Title: FAM184B (Protein FAM184B), Homo sapiens [Q9ULE4]

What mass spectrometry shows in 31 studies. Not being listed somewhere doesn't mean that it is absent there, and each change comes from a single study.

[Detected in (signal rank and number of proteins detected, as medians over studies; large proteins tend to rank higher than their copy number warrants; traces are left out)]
lung tumor: #2000 of 6600 (2 studies, 1300 to 2700)
umbilical vein endothelial cells: #2100 of 5600 (2 studies, 2000 to 2200)
HT-1080 cells: #2900 of 8200 (1 study)
bronchial epithelial cells (Homo sapiens with Severe acute respiratory syndrome-related coronavirus): #2500 of 5400 (1 study)
medulloblastoma: #2900 of 7200 (1 study)
HBEC3-KT cells: #2400 of 4600 (1 study)
HepAD38 cells: #2500 of 4400 (1 study)
Flp-In T-REx 293 cells: #3600 of 8300 (1 study)
A549 cells (Homo sapiens with Influenza B virus): #2900 of 5300 (1 study)
HCT116 cells: #3500 of 7200 (3 studies, 3400 to 5400)
Merkel cell carcinoma xenograft tumor (Homo sapiens with Mus musculus): #4500 of 11000 (1 study)
COR-L24 cells: #4300 of 8500 (1 study)
trophectoderm-like cells: #4400 of 8600 (1 study)
NCI-H292 cells: #3900 of 6000 (1 study)
embryonic stem cells: #4400 of 6900 (1 study)
iPSC-derived astrocytes (Homo sapiens with JC polyomavirus): #4700 of 7600 (1 study)
HEK293 cells: #5300 of 8700 (1 study)
VCaP cells: #4900 of 7100 (1 study)

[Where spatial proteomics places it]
centrosome: HEK293 cells

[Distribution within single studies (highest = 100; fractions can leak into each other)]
SK-MEL-3 cells 100, SH-4 cells 92, A375 cells 80, SK-MEL-1 cells 71, down to RPMI-7951 cells 31
MOLM-16 cells 100, K562 cells 78, NOMO-1 cells 6

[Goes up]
day 60 vs day 5 of maturation, cTnC D65A mutant [human iPSC-derived cardiomyocytes]: 7.6x (n=3)
hydroxychloroquine vs water control [human MIA PaCa-2 pancreatic cancer cells]: quantified only in HCQ (n=3)
1 nM R1881 for 28 h vs DMSO [human VCaP prostate cancer cells after 2 days in hormone-deprived medium]: 2.3x (n=3)

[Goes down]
FGF4 (24 h) vs control [human MCF-7 breast cancer cells]: 2.3x (n=3)

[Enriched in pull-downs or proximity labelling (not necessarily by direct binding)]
TurboID-TMEM192 vs cytosolic TurboID-NES, both after starvation and replenishment [streptavidin pull-downs of biotinylated proteins from human Flp-In T-REx 293 cells expressing TurboID fusions]: 2.5x (n=3)
EGFR PRM peptide pull-down vs scrambled peptide pull-down [biotinylated peptide pull-downs from human HEK293T cell lysate]: quantified only in EGFR PRM (n=3, technical repeats)

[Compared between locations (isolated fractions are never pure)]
nucleus vs whole cell input [human neural stem cells]: 2.5x higher (n=4)
nucleus vs cytosol [human neural stem cells]: 1.6x higher (n=4)